## Arabidopsis thaliana Protein ADP-ribosyltransferase PARP3 (PARP3)

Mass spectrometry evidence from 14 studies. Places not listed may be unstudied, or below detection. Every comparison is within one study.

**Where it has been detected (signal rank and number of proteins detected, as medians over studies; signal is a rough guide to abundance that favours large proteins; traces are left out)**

• seed; #83 of 1400 (3 studies, 50 to 89)
• dry seed; #140 of 2800 (1 study)
• seedling; #1200 of 4900 (7 studies, 330 to 3800)

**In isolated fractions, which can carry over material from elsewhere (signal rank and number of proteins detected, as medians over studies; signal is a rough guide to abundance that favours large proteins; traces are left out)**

• seed, polysomes; #200 of 5300 (1 study)
• seed, monosomes; #280 of 6300 (1 study)

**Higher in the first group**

• seeds of Arabidopsis thaliana accession Cvi-0 vs seeds of Arabidopsis thaliana accession Col-0 | Cvi-0 vs Col-0, imbibed seeds, monosomal fraction | 2.6× (n=3)
• rof1 rof2 double mutant Arabidopsis thaliana seedlings vs wild-type Arabidopsis thaliana seedlings | rof1 rof2 double mutant vs wild type, both at 22 °C | 1.8× (n=3)

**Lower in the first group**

• dry seeds of Arabidopsis thaliana | YFP-AFP2 overexpression vs dwa1 dwa2 double mutant, both in dwa1 dwa2 background | 1.7× (n=3)
• seeds of Arabidopsis thaliana Col-0 | 48 h vs 26 h after imbibition | 3.5× (n=3)
• seeds of Arabidopsis thaliana Col-0 | 72 h vs 48 h after imbibition | 4.5× (n=3)
• whole seedlings of Arabidopsis thaliana Col-0 grown 3 days in the dark | 48 h white light vs 0 h (etiolated) | 1.6× (n=3)
• whole seedlings of Arabidopsis thaliana Col-0 grown 3 days in the dark | 72 h white light vs 0 h (etiolated) | 1.7× (n=3)
• whole seedlings of Arabidopsis thaliana Col-0 grown 3 days in the dark | 96 h white light vs 0 h (etiolated) | 1.7× (n=3)

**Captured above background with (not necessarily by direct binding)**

• streptavidin pull-downs from 5-day-old Arabidopsis thaliana seedlings | nuclear TurboID-YFP-NLS vs wild type, both with 50 µM biotin for 3 h | 2.3× (n=3)
• anti-FLAG immunoprecipitates from crosslinked nuclei of Arabidopsis thaliana seedlings | VRN1-FLAG line #37 IP vs IP in wild type without the transgene | 3.9× (n=2)